# Plasmodium falciparum Uncharacterized protein (PF3D7_0921900)

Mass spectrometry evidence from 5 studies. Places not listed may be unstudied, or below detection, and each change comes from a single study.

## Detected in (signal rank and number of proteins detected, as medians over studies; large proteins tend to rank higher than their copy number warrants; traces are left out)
* gametocytes	no. 190 of 4300 (1 study)
* cultured cells	no. 830 of 3800 (2 studies, 400 to 1300)
* asexual blood stage (Plasmodium falciparum with Homo sapiens)	no. 1800 of 5900 (1 study)
* cultured cells (Plasmodium falciparum with Homo sapiens)	no. 1500 of 2500 (1 study)
* stage V gametocytes	no. 1500 of 2300 (1 study)

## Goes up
* DPL deletion vs wild type, day 9 — Plasmodium falciparum IGP2 gametocytes in cultured human red blood cells — 1.6× (n=4)